# Surf2, Surfeit 2, Rattus norvegicus

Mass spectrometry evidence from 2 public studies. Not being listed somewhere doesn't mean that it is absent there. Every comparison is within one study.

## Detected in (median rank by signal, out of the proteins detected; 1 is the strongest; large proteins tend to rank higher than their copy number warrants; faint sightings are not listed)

- INS-1E cells [no. 2300 of 10000 (1 study)]
- cultured neuronal cells [no. 3200 of 6300 (1 study)]

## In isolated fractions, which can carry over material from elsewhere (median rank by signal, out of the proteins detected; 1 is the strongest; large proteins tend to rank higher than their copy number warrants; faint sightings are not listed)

- INS-1E cells, cytoplasm [no. 1300 of 6800 (1 study)]

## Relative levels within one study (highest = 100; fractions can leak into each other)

- fractions of INS-1E cells: cytoplasm 100, whole 42, nucleus 19, membranes 6

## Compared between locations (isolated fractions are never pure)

- cytoplasm vs total lysate — Rattus norvegicus INS-1E cells — 1.7-fold higher (n=3)
- membrane fraction vs total lysate — Rattus norvegicus INS-1E cells — 7.6-fold lower (n=3)
- nucleus vs total lysate — Rattus norvegicus INS-1E cells — 2.3-fold lower (n=3)